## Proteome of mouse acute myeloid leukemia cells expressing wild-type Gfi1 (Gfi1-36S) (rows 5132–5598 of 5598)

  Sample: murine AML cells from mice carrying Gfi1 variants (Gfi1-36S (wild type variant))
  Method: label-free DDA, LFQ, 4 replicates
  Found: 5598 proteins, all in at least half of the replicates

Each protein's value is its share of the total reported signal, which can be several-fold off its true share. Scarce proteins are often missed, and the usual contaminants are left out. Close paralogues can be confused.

| gene | accession | abundance (ppm) | found in |
| --- | --- | --- | --- |
| Mlst8 | Q9DCJ1 | 4.4 | 2/4 |
| Nfxl1 | E9Q8I7 | 4.4 | 3/4 |
| Rb1cc1 | Q9ESK9 | 4.4 | 4/4 |
| Abhd4 | Q8VD66 | 4.4 | 4/4 |
| Dis3l | Q8C0S1 | 4.4 | 4/4 |
| Higd2a | Q9CQJ1 | 4.4 | 3/4 |
| Blm | O88700 | 4.4 | 4/4 |
| Tada3 | Q8R0L9 | 4.4 | 4/4 |
| Wdr41 | Q3UDP0 | 4.4 | 3/4 |
| Uqcc2 | Q9CQY6 | 4.3 | 4/4 |
| Haus8 | Q99L00 | 4.3 | 3/4 |
| Tmem41b | Q8K1A5 | 4.3 | 4/4 |
| Fhit | O89106 | 4.3 | 3/4 |
| Brms1l | Q3U1T3 | 4.3 | 2/4 |
| Psmc3ip | O35047 | 4.3 | 4/4 |
| Ube3b | Q9ES34 | 4.3 | 3/4 |
| Sos2 | Q02384 | 4.3 | 4/4 |
| Mettl14 | Q3UIK4 | 4.3 | 4/4 |
| Smg6 | P61406 | 4.3 | 4/4 |
| Mad2l1bp | Q9DCX1 | 4.3 | 4/4 |
| Wdr83 | Q9DAJ4 | 4.3 | 4/4 |
| Daam1 | Q8BPM0 | 4.3 | 3/4 |
| Q8C708 | Q8C708 | 4.2 | 4/4 |
| Lrrc57 | Q9D1G5 | 4.2 | 4/4 |
| Ap4e1 | Q80V94 | 4.2 | 4/4 |
| Acss1 | Q99NB1 | 4.2 | 4/4 |
| Prr12 | E9PYL2 | 4.2 | 3/4 |
| Wwox | Q91WL8 | 4.2 | 4/4 |
| Sdhaf2 | Q8C6I2 | 4.2 | 4/4 |
| Antkmt | Q501J2 | 4.2 | 3/4 |
| Terf1 | P70371 | 4.2 | 4/4 |
| Morc2a | Q69ZX6 | 4.2 | 4/4 |
| Rad51ap1 | Q8C551 | 4.2 | 4/4 |
| Septin1 | P42209 | 4.2 | 3/4 |
| Samd1 | D3YXK1 | 4.2 | 3/4 |
| Mnt | O08789 | 4.2 | 4/4 |
| Zmynd11 | Q8R5C8 | 4.2 | 4/4 |
| Galnt4 | O08832 | 4.2 | 3/4 |
| Pole3 | Q9JKP7 | 4.2 | 2/4 |
| Rbm12b1 | Q80YR9 | 4.1 | 3/4 |
| Coq8a | Q60936 | 4.1 | 3/4 |
| Slc30a7 | Q9JKN1 | 4.1 | 3/4 |
| Brf1 | Q8CFK2 | 4.1 | 4/4 |
| Map3k2 | Q61083 | 4.1 | 4/4 |
| Msh3 | P13705 | 4.1 | 2/4 |
| Gstt3 | Q99L20 | 4.1 | 2/4 |
| Col6a1 | Q04857 | 4.1 | 3/4 |
| Slc25a17 | O70579 | 4.1 | 4/4 |
| Shkbp1 | Q6P7W2 | 4.1 | 4/4 |
| Elovl1 | Q9JLJ5 | 4.1 | 3/4 |
| Znf319 | Q9ERR8 | 4.1 | 3/4 |
| Q922M7 | Q922M7 | 4.1 | 3/4 |
| Gtf2h4 | O70422 | 4.1 | 4/4 |
| Slc7a6os | Q7TPE5 | 4.1 | 3/4 |
| Atp8a1 | P70704 | 4.1 | 4/4 |
| Myh13 | B1AR69 | 4.1 | 2/4 |
| Nmnat3 | Q99JR6 | 4.1 | 3/4 |
| Igkc | P01837 | 4 | 3/4 |
| Mtrfr | Q80VP5 | 4 | 3/4 |
| Foxj3 | Q8BUR3 | 4 | 4/4 |
| Cnot7 | Q60809 | 4 | 3/4 |
| Fgb | Q8K0E8 | 4 | 2/4 |
| Mlxip | Q2VPU4 | 4 | 4/4 |
| Gorasp1 | Q91X51 | 4 | 4/4 |
| Wee1 | P47810 | 4 | 4/4 |
| Rc3h1 | Q4VGL6 | 4 | 4/4 |
| Thy1 | P01831 | 4 | 2/4 |
| Pira12 | E9Q1Z6 | 4 | 3/4 |
| Fbxl20 | Q9CZV8 | 4 | 4/4 |
| Med6 | Q921D4 | 4 | 4/4 |
| Cenpk | Q9ESN5 | 3.9 | 4/4 |
| Atpaf1 | Q811I0 | 3.9 | 4/4 |
| Dnajc16 | Q80TN4 | 3.9 | 4/4 |
| B3glct | Q8BHT6 | 3.9 | 3/4 |
| Rexo1 | Q7TT28 | 3.9 | 3/4 |
| Galm | Q8K157 | 3.9 | 3/4 |
| Bag4 | Q8CI61 | 3.9 | 3/4 |
| Sass6 | Q80UK7 | 3.9 | 3/4 |
| Tti2 | Q8BGV4 | 3.9 | 4/4 |
| Rnf220 | Q6PDX6 | 3.9 | 2/4 |
| Suds3 | Q8BR65 | 3.9 | 3/4 |
| Vps37c | Q8R105 | 3.9 | 3/4 |
| Irf2 | P23906 | 3.9 | 3/4 |
| Tlr13 | Q6R5N8 | 3.8 | 4/4 |
| Mrtfa | Q8K4J6 | 3.8 | 4/4 |
| Katna1 | Q9WV86 | 3.8 | 4/4 |
| Alg11 | Q3TZM9 | 3.8 | 4/4 |
| Hps1 | O08983 | 3.8 | 3/4 |
| Sla | Q60898 | 3.8 | 3/4 |
| Narf | Q9CYQ7 | 3.8 | 4/4 |
| Nom1 | Q3UFM5 | 3.8 | 3/4 |
| Smyd3 | Q9CWR2 | 3.8 | 2/4 |
| Zmiz2 | Q8CIE2 | 3.8 | 3/4 |
| Dhx40 | Q6PE54 | 3.8 | 2/4 |
| Pars2 | Q8CFI5 | 3.8 | 3/4 |
| Rmdn1 | Q9DCV4 | 3.8 | 3/4 |
| Gxylt1 | Q3UHH8 | 3.7 | 4/4 |
| Xiap | Q60989 | 3.7 | 3/4 |
| Thbd | P15306 | 3.7 | 2/4 |
| Col4a2 | P08122 | 3.7 | 3/4 |
| Slc9a1 | Q61165 | 3.7 | 2/4 |
| Fam193a | Q8CGI1 | 3.7 | 3/4 |
| Accs | A2AIG8 | 3.7 | 4/4 |
| Gna15 | P30678 | 3.7 | 3/4 |
| Knop1 | Q9Z2Q2 | 3.7 | 4/4 |
| Dhrs13 | Q5SS80 | 3.7 | 3/4 |
| Selenok | Q9JLJ1 | 3.7 | 3/4 |
| Gpr107 | Q8BUV8 | 3.7 | 4/4 |
| Rap1a | P62835 | 3.7 | 2/4 |
| Elp5 | Q99L85 | 3.7 | 3/4 |
| Limk2 | O54785 | 3.7 | 4/4 |
| Nars2 | Q8BGV0 | 3.7 | 2/4 |
| Map2k5 | Q9WVS7 | 3.7 | 4/4 |
| Tmem259 | Q8CIV2 | 3.7 | 3/4 |
| Tmem126a | Q9D8Y1 | 3.7 | 2/4 |
| Wdr7 | Q920I9 | 3.7 | 3/4 |
| Hook2 | Q7TMK6 | 3.7 | 2/4 |
| Pigb | Q9JJQ0 | 3.6 | 3/4 |
| Tmem201 | A2A8U2 | 3.6 | 3/4 |
| Spag5 | Q7TME2 | 3.6 | 2/4 |
| Tha1 | Q6XPS7 | 3.6 | 4/4 |
| Haus7 | Q8BKT8 | 3.6 | 3/4 |
| Prmt6 | Q6NZB1 | 3.6 | 2/4 |
| Insr | P15208 | 3.6 | 4/4 |
| Slc38a1 | Q8K2P7 | 3.6 | 3/4 |
| Zfand2b | Q91X58 | 3.6 | 3/4 |
| Dock5 | B2RY04 | 3.6 | 4/4 |
| Prorp | Q8JZY4 | 3.6 | 3/4 |
| Ocrl | Q6NVF0 | 3.6 | 3/4 |
| Nlrp1a | Q2LKU9 | 3.6 | 4/4 |
| Kptn | Q8VCX6 | 3.6 | 4/4 |
| Erlec1 | Q8VEH8 | 3.6 | 2/4 |
| Trmt11 | Q9CWH5 | 3.5 | 4/4 |
| Map3k4 | O08648 | 3.5 | 4/4 |
| Pex3 | Q9QXY9 | 3.5 | 3/4 |
| Mcm10 | Q0VBD2 | 3.5 | 3/4 |
| Slc39a6 | Q8C145 | 3.5 | 4/4 |
| Oard1 | Q8R5F3 | 3.5 | 2/4 |
| Itprid2 | Q922B9 | 3.5 | 4/4 |
| Arap3 | Q8R5G7 | 3.5 | 4/4 |
| Trappc2l | Q9JME7 | 3.5 | 2/4 |
| Xpnpep3 | B7ZMP1 | 3.5 | 2/4 |
| Mea1 | Q64327 | 3.5 | 3/4 |
| Mrps18c | Q8R2L5 | 3.5 | 2/4 |
| Arhgef11 | Q68FM7 | 3.5 | 4/4 |
| Fam20b | Q8VCS3 | 3.5 | 4/4 |
| Kmt5a | Q2YDW7 | 3.4 | 4/4 |
| Avl9 | Q80U56 | 3.4 | 4/4 |
| Cd82 | P40237 | 3.4 | 4/4 |
| Zbtb14 | Q08376 | 3.4 | 3/4 |
| Nudt15 | Q8BG93 | 3.4 | 4/4 |
| Dpcd | Q8BPA8 | 3.4 | 4/4 |
| Dhx57 | Q6P5D3 | 3.4 | 4/4 |
| Fhl3 | Q9R059 | 3.4 | 2/4 |
| Pkn2 | Q8BWW9 | 3.4 | 2/4 |
| Txnrd3 | Q99MD6 | 3.4 | 3/4 |
| Coil | Q5SU73 | 3.3 | 2/4 |
| Prss57 | Q14B24 | 3.3 | 4/4 |
| Dnajb4 | Q9D832 | 3.3 | 3/4 |
| Znf800 | Q0VEE6 | 3.3 | 2/4 |
| Tom1l2 | Q5SRX1 | 3.3 | 3/4 |
| Cdkal1 | Q91WE6 | 3.3 | 3/4 |
| Sde2 | Q8K1J5 | 3.3 | 2/4 |
| Chm | Q9QXG2 | 3.3 | 2/4 |
| Mlx | O08609 | 3.3 | 3/4 |
| Klhdc2 | Q4G5Y1 | 3.3 | 4/4 |
| Marcksl1 | P28667 | 3.3 | 3/4 |
| Ccdc127 | Q3TC33 | 3.3 | 3/4 |
| Krit1 | Q6S5J6 | 3.3 | 3/4 |
| Surf2 | P09926 | 3.3 | 2/4 |
| Yipf4 | Q8C407 | 3.3 | 2/4 |
| Slc27a1 | Q60714 | 3.2 | 4/4 |
| Ftsj1 | Q8CBC7 | 3.2 | 2/4 |
| Ubr3 | Q5U430 | 3.2 | 4/4 |
| Otud5 | Q3U2S4 | 3.2 | 3/4 |
| Abca3 | Q8R420 | 3.2 | 3/4 |
| Wrap53 | Q8VC51 | 3.2 | 4/4 |
| Atp6v0a2 | P15920 | 3.2 | 3/4 |
| Smdt1 | Q9DB10 | 3.2 | 4/4 |
| Ormdl1 | Q921I0 | 3.2 | 2/4 |
| Top3a | O70157 | 3.2 | 3/4 |
| Cers5 | Q9D6K9 | 3.1 | 2/4 |
| Arhgap19 | Q8BRH3 | 3.1 | 3/4 |
| N4bp1 | Q6A037 | 3.1 | 4/4 |
| Pms1 | Q8K119 | 3.1 | 4/4 |
| Deptor | Q570Y9 | 3.1 | 3/4 |
| Actr6 | Q9D864 | 3.1 | 4/4 |
| Alg12 | Q8VDB2 | 3.1 | 3/4 |
| Ckap2 | Q3V1H1 | 3.1 | 3/4 |
| Kdm2b | Q6P1G2 | 3.1 | 2/4 |
| Mapda | Q80SY6 | 3.1 | 3/4 |
| Fbxo30 | Q8BJL1 | 3.1 | 4/4 |
| Tnfrsf1a | P25118 | 3.1 | 4/4 |
| Nfkbia | Q9Z1E3 | 3.1 | 2/4 |
| Cenpt | Q3TJM4 | 3 | 4/4 |
| 1600014C10Rik | Q8WUR0 | 3 | 2/4 |
| Zfp869 | Q9DC47 | 3 | 4/4 |
| Pxmp4 | Q9JJW0 | 3 | 3/4 |
| Uxt | Q9WTZ0 | 3 | 3/4 |
| Pex1 | Q5BL07 | 3 | 3/4 |
| Tgfb1 | P04202 | 3 | 2/4 |
| Fpgs | P48760 | 3 | 4/4 |
| Srd5a3 | Q9WUP4 | 3 | 2/4 |
| Zc2hc1a | Q8BJH1 | 3 | 4/4 |
| Nsmaf | O35242 | 3 | 4/4 |
| Slc8b1 | Q925Q3 | 2.9 | 4/4 |
| Pisd | Q8BSF4 | 2.9 | 2/4 |
| Ublcp1 | Q8BGR9 | 2.9 | 4/4 |
| Phf6 | Q9D4J7 | 2.9 | 2/4 |
| Lrrc41 | Q8K1C9 | 2.9 | 4/4 |
| Zfp729b | Q80VN4 | 2.9 | 4/4 |
| Trim24 | Q64127 | 2.9 | 2/4 |
| Klhl9 | Q6ZPT1 | 2.9 | 4/4 |
| Slc25a46 | Q9CQS4 | 2.9 | 3/4 |
| Mt1 | P02802 | 2.9 | 4/4 |
| Nkap | Q9D0F4 | 2.9 | 2/4 |
| Pwwp3a | Q6DID5 | 2.9 | 3/4 |
| Eif2ak4 | Q9QZ05 | 2.9 | 4/4 |
| Fam241a | Q9CZL2 | 2.9 | 2/4 |
| Ahsa2 | Q8N9S3 | 2.9 | 4/4 |
| Myl10 | E9QNY3 | 2.9 | 3/4 |
| Gpx3 | P46412 | 2.9 | 4/4 |
| Aida | Q8C4Q6 | 2.8 | 3/4 |
| Ckmt2 | Q6P8J7 | 2.8 | 3/4 |
| Kiaa0513 | Q8R0A7 | 2.8 | 4/4 |
| Itpk1 | Q8BYN3 | 2.8 | 2/4 |
| Snx17 | Q8BVL3 | 2.8 | 2/4 |
| Brms1 | Q99N20 | 2.8 | 4/4 |
| Ercc1 | P07903 | 2.8 | 2/4 |
| Zmym2 | Q9CU65 | 2.8 | 2/4 |
| Gtf2h1 | Q9DBA9 | 2.8 | 4/4 |
| Marf1 | Q8BJ34 | 2.8 | 3/4 |
| Slc2a1 | P17809 | 2.8 | 2/4 |
| Rapgef1 | Q91ZZ2 | 2.8 | 3/4 |
| Ubl3 | Q9Z2M6 | 2.8 | 3/4 |
| Icam1 | P13597 | 2.8 | 3/4 |
| Smg7 | Q5RJH6 | 2.8 | 3/4 |
| Fam151b | D3YUE4 | 2.8 | 2/4 |
| Serpina1b | P22599 | 2.7 | 3/4 |
| RO60 | O08848 | 2.7 | 4/4 |
| Edem1 | Q925U4 | 2.7 | 4/4 |
| Coprs | Q9CQ13 | 2.7 | 3/4 |
| Utp23 | Q9CX11 | 2.7 | 2/4 |
| Cep20 | Q9CZS3 | 2.7 | 3/4 |
| Yif1a | Q91XB7 | 2.7 | 2/4 |
| Stambpl1 | Q76N33 | 2.7 | 2/4 |
| Pafah2 | Q8VDG7 | 2.7 | 4/4 |
| Pik3ca | P42337 | 2.7 | 4/4 |
| Trio | Q0KL02 | 2.7 | 4/4 |
| Myo7a | P97479 | 2.6 | 3/4 |
| Sntb1 | Q99L88 | 2.6 | 2/4 |
| Homer3 | Q99JP6 | 2.6 | 3/4 |
| Fra10ac1 | Q8BP78 | 2.6 | 3/4 |
| Kif13a | Q9EQW7 | 2.6 | 2/4 |
| Ncoa1 | P70365 | 2.6 | 4/4 |
| Pacs2 | Q3V3Q7 | 2.6 | 4/4 |
| Ipo13 | Q8K0C1 | 2.5 | 3/4 |
| Acp3 | Q8CE08 | 2.5 | 4/4 |
| Znf516 | Q7TSH3 | 2.5 | 2/4 |
| Glce | Q9EPS3 | 2.5 | 2/4 |
| Trappc6b | Q9D289 | 2.5 | 2/4 |
| Smim14 | Q91VT8 | 2.5 | 3/4 |
| St7 | Q99M96 | 2.5 | 3/4 |
| Ckb | Q04447 | 2.5 | 3/4 |
| Mtif2 | Q91YJ5 | 2.5 | 3/4 |
| Cnnm4 | Q69ZF7 | 2.5 | 3/4 |
| Atp9b | P98195 | 2.5 | 3/4 |
| Ankrd49 | Q8VE42 | 2.5 | 3/4 |
| Iqsec2 | Q5DU25 | 2.5 | 3/4 |
| Nudt13 | Q8JZU0 | 2.4 | 2/4 |
| mt-Nd2 | P03893 | 2.4 | 4/4 |
| Clec2d/Clec2g | Q91V08 | 2.4 | 2/4 |
| Oma1 | Q9D8H7 | 2.4 | 4/4 |
| Cyb561a3 | Q6P1H1 | 2.4 | 2/4 |
| Yrdc | Q3U5F4 | 2.3 | 3/4 |
| Ddx11 | Q6AXC6 | 2.3 | 3/4 |
| Cdca3 | Q99M54 | 2.3 | 4/4 |
| Klhl25 | Q8R2P1 | 2.3 | 3/4 |
| Pole4 | Q9CQ36 | 2.3 | 2/4 |
| Meis1/Meis2 | Q60954 | 2.3 | 2/4 |
| Map4k2 | Q61161 | 2.3 | 2/4 |
| Glb1l | Q8VC60 | 2.3 | 3/4 |
| Fbxl15 | Q91W61 | 2.2 | 3/4 |
| Ptprcap | Q64697 | 2.2 | 2/4 |
| Cep120 | Q7TSG1 | 2.2 | 3/4 |
| Pcmtd2 | Q8BHD8 | 2.2 | 3/4 |
| Csnk1g1 | Q8BTH8 | 2.2 | 4/4 |
| Rtn4ip1 | Q924D0 | 2.2 | 2/4 |
| Mpnd | Q3TV65 | 2.2 | 2/4 |
| Cabin1 | G3X8Q1 | 2.2 | 3/4 |
| Emilin1 | Q99K41 | 2.2 | 2/4 |
| Mtrf1 | Q8K126 | 2.2 | 2/4 |
| Coq7 | P97478 | 2.2 | 2/4 |
| Tcp11l2 | Q8K1H7 | 2.2 | 4/4 |
| Irgq | Q8VIM9 | 2.2 | 4/4 |
| Trnau1ap | Q80VC6 | 2.2 | 3/4 |
| Cant1 | Q8VCF1 | 2.2 | 2/4 |
| Itfg1 | Q99KW9 | 2.2 | 4/4 |
| Rab22a | P35285 | 2.2 | 3/4 |
| Stard7 | Q8R1R3 | 2.2 | 2/4 |
| Zdhhc20 | Q5Y5T1 | 2.2 | 4/4 |
| Acbd5 | Q5XG73 | 2.2 | 2/4 |
| Itgb2l | Q3UV74 | 2.2 | 3/4 |
| Atrip | Q8BMG1 | 2.1 | 2/4 |
| Ern1 | Q9EQY0 | 2.1 | 2/4 |
| P2rx7 | Q9Z1M0 | 2.1 | 2/4 |
| Map3k5 | O35099 | 2.1 | 2/4 |
| Slc4a2 | P13808 | 2.1 | 2/4 |
| Ntaq1 | Q80WB5 | 2.1 | 2/4 |
| Man2a2 | Q8BRK9 | 2.1 | 4/4 |
| Use1 | Q9CQ56 | 2.1 | 2/4 |
| Cenph | Q9QYM8 | 2.1 | 2/4 |
| Rmnd5b | Q91YQ7 | 2.1 | 2/4 |
| Nfix | P70257 | 2.1 | 2/4 |
| Akt3 | Q9WUA6 | 2.1 | 3/4 |
| Rbfa | Q6P3B9 | 2.1 | 2/4 |
| Nlrc4 | Q3UP24 | 2.1 | 4/4 |
| Mzt1 | Q8BUR9 | 2.1 | 3/4 |
| Eef2kmt | Q3UZW7 | 2.1 | 3/4 |
| Kat2a/Kat2b | Q9JHD2 | 2 | 2/4 |
| Tank | P70347 | 2 | 2/4 |
| Tmem68 | Q9D850 | 2 | 3/4 |
| Oxld1 | Q9CR10 | 2 | 2/4 |
| Parvb/Parva | Q9ES46 | 2 | 3/4 |
| Mllt10 | O54826 | 2 | 2/4 |
| Vps13b | Q80TY5 | 2 | 2/4 |
| Ago1 | Q8CJG1 | 2 | 4/4 |
| Fads2 | Q9Z0R9 | 2 | 4/4 |
| Kyat1 | Q8BTY1 | 2 | 3/4 |
| Siglec1 | Q62230 | 2 | 3/4 |
| Gna11/Gna14 | P21278 | 1.9 | 2/4 |
| Arnt | P53762 | 1.9 | 2/4 |
| Trmt44 | Q9D2Q2 | 1.9 | 3/4 |
| Kansl1 | Q80TG1 | 1.9 | 2/4 |
| Znf740 | Q6NZQ6 | 1.9 | 2/4 |
| Strada | Q3UUJ4 | 1.9 | 2/4 |
| Chst14 | Q80V53 | 1.9 | 4/4 |
| Lgals8 | Q9JL15 | 1.9 | 3/4 |
| Fdx2 | Q9CPW2 | 1.9 | 2/4 |
| Usp46/Usp12 | P62069 | 1.9 | 2/4 |
| Lsm10 | Q8QZX5 | 1.9 | 2/4 |
| Dnah3 | Q8BW94 | 1.9 | 2/4 |
| Uqcc6 | Q8BTC1 | 1.9 | 2/4 |
| Mark3 | Q03141 | 1.9 | 2/4 |
| Gpn3 | Q9D3W4 | 1.9 | 2/4 |
| Ahdc1 | Q6PAL7 | 1.8 | 4/4 |
| Xaf1 | Q5NBU8 | 1.8 | 2/4 |
| Nsun6 | Q7TS68 | 1.8 | 2/4 |
| Pptc7 | Q6NVE9 | 1.8 | 2/4 |
| Eps8 | Q08509 | 1.8 | 2/4 |
| Rufy3 | Q9D394 | 1.8 | 2/4 |
| Dag1 | Q62165 | 1.8 | 2/4 |
| Smim12 | Q78RX3 | 1.8 | 3/4 |
| Ndufaf3 | Q9JKL4 | 1.8 | 2/4 |
| H2-Q8 | P14430 | 1.8 | 2/4 |
| Prdm10 | Q3UTQ7 | 1.8 | 2/4 |
| Bdh1 | Q80XN0 | 1.7 | 2/4 |
| Mon1a | Q6PDG8 | 1.7 | 4/4 |
| Dnajc21 | E9Q8D0 | 1.7 | 2/4 |
| Uxs1 | Q91XL3 | 1.7 | 2/4 |
| Flcn | Q8QZS3 | 1.7 | 2/4 |
| Mblac1 | Q8BWY4 | 1.7 | 2/4 |
| Med10 | Q9CXU0 | 1.7 | 2/4 |
| Cd74 | P04441 | 1.7 | 2/4 |
| Slc30a5 | Q8R4H9 | 1.7 | 2/4 |
| Ttf1 | Q62187 | 1.7 | 2/4 |
| Sqle | P52019 | 1.7 | 3/4 |
| Bach1 | P97302 | 1.7 | 2/4 |
| Fam221a | Q8C790 | 1.6 | 2/4 |
| Cenpx | Q8C4X1 | 1.6 | 2/4 |
| Rabggtb | P53612 | 1.6 | 2/4 |
| Mier3 | Q3UHF3 | 1.6 | 2/4 |
| Kif18b | Q6PFD6 | 1.6 | 3/4 |
| Kifc1 | Q9QWT9 | 1.6 | 2/4 |
| Cenpp | Q9CZ92 | 1.6 | 3/4 |
| Zbtb17 | Q60821 | 1.6 | 3/4 |
| Ino80b | Q99PT3 | 1.6 | 2/4 |
| Slc39a10 | Q6P5F6 | 1.6 | 2/4 |
| Ube2q2 | Q8K2Z8 | 1.6 | 2/4 |
| Ssh3 | Q8K330 | 1.6 | 2/4 |
| Pik3r2 | O08908 | 1.5 | 2/4 |
| Retnlg | Q8K426 | 1.5 | 2/4 |
| Abt1 | Q9QYL7 | 1.5 | 2/4 |
| Ehhadh | Q9DBM2 | 1.5 | 2/4 |
| Ireb2 | Q811J3 | 1.5 | 2/4 |
| Colec12 | Q8K4Q8 | 1.5 | 2/4 |
| Rbsn | Q80Y56 | 1.5 | 2/4 |
| Ap5m1 | Q8BJ63 | 1.5 | 2/4 |
| Rad17 | Q6NXW6 | 1.5 | 2/4 |
| Tmem97 | Q8VD00 | 1.5 | 2/4 |
| Ebi3 | O35228 | 1.5 | 2/4 |
| Trmu | Q9DAT5 | 1.5 | 2/4 |
| Decr2 | Q9WV68 | 1.5 | 2/4 |
| Afap1 | Q80YS6 | 1.5 | 2/4 |
| 5031439G07Rik | Q3UE31 | 1.4 | 2/4 |
| Camlg | P49070 | 1.4 | 2/4 |
| Pank2 | Q7M753 | 1.4 | 2/4 |
| Aff1 | O88573 | 1.4 | 2/4 |
| Senp6 | Q6P7W0 | 1.4 | 2/4 |
| Nudt7 | Q99P30 | 1.4 | 2/4 |
| Mars2 | Q499X9 | 1.4 | 2/4 |
| Poc5 | Q9DBS8 | 1.4 | 2/4 |
| Gdpgp1 | Q3TLS3 | 1.4 | 2/4 |
| Nfil3 | O08750 | 1.3 | 2/4 |
| Heca | Q3V1N5 | 1.3 | 2/4 |
| Tceanc2 | Q8R2M0 | 1.3 | 2/4 |
| Mvk | Q9R008 | 1.3 | 2/4 |
| Ndufa1 | O35683 | 1.3 | 2/4 |
| Naa80 | Q9R123 | 1.2 | 2/4 |
| Klhdc3 | Q8VEM9 | 1.2 | 2/4 |
| Gtpbp10 | Q8K013 | 1.2 | 2/4 |
| Med26 | Q7TN02 | 1.2 | 2/4 |
| Mogat2 | Q80W94 | 1.2 | 2/4 |
| Vps54 | Q5SPW0 | 1.2 | 2/4 |
| Inpp5j | P59644 | 1.2 | 2/4 |
| Tbc1d20 | Q9D9I4 | 1.2 | 2/4 |
| Jund | P15066 | 1.2 | 2/4 |
| Ubn2 | Q80WC1 | 1.2 | 2/4 |
| Mrps18a | Q99N85 | 1.2 | 2/4 |
| Znf280d | Q68FE8 | 1.2 | 2/4 |
| Hmbox1 | Q8BJA3 | 1.2 | 2/4 |
| Entpd1 | P55772 | 1.2 | 2/4 |
| Spdl1 | Q923A2 | 1.1 | 2/4 |
| Ppm1d | Q9QZ67 | 1.1 | 2/4 |
| L2hgdh | Q91YP0 | 1.1 | 2/4 |
| Lbp | Q61805 | 1.1 | 2/4 |
| Pitpnm1 | O35954 | 1.1 | 2/4 |
| Tomm40l | Q9CZR3 | 1.1 | 2/4 |
| Casd1 | Q7TN73 | 1.1 | 2/4 |
| Sh3tc1 | G3X9F6 | 1.1 | 2/4 |
| Znf451 | Q8C0P7 | 1.1 | 2/4 |
| Cntrob | Q8CB62 | 1.1 | 2/4 |
| Slc4a7 | Q8BTY2 | 1 | 2/4 |
| Rnaseh1 | O70338 | 1 | 2/4 |
| Alkbh6 | Q8K2U2 | 1 | 2/4 |
| Gnptab | Q69ZN6 | 0.96 | 2/4 |
| Spryd3 | E9Q9B3 | 0.95 | 2/4 |
| Tbc1d10a | P58802 | 0.95 | 2/4 |
| Anapc13 | Q8R034 | 0.95 | 2/4 |
| L1cam | P11627 | 0.94 | 2/4 |
| Cars2 | Q8BYM8 | 0.94 | 2/4 |
| Ttc32 | Q9DAC7 | 0.94 | 2/4 |
| Bst1 | Q64277 | 0.93 | 2/4 |
| Rlim | Q9WTV7 | 0.92 | 2/4 |
| Crlf2 | Q8CII9 | 0.92 | 2/4 |
| Ikbke | Q9R0T8 | 0.92 | 2/4 |
| Dock7 | Q8R1A4 | 0.9 | 2/4 |
| Mcub | Q810S1 | 0.87 | 2/4 |
| Apobec1 | P51908 | 0.86 | 2/4 |
| Bcl2l11 | O54918 | 0.84 | 2/4 |
| Jade1 | Q6ZPI0 | 0.83 | 2/4 |
| Meak7 | Q8K0P3 | 0.78 | 2/4 |
| Abcd4 | O89016 | 0.76 | 2/4 |
| Gpd1 | P13707 | 0.75 | 2/4 |
| Phykpl | Q8R1K4 | 0.74 | 2/4 |
| Tpgs1 | Q99MS8 | 0.73 | 2/4 |
| Slc25a35 | Q5SWT3 | 0.69 | 2/4 |
| Kidins220 | E9Q9B7 | 0.69 | 2/4 |
| Tpmt | O55060 | 0.69 | 2/4 |
| Lyl1 | P27792 | 0.67 | 2/4 |
| R3hcc1 | Q8BSI6 | 0.65 | 2/4 |
| Hdhd3 | Q9CYW4 | 0.65 | 2/4 |
| Poglut3 | G5E897 | 0.64 | 2/4 |
| Rft1 | Q8C3B8 | 0.61 | 2/4 |
| Gtpbp8 | Q9CY28 | 0.61 | 2/4 |
| Whr1 | Q9JHN8 | 0.52 | 2/4 |
| Abca13 | Q5SSE9 | 0.22 | 2/4 |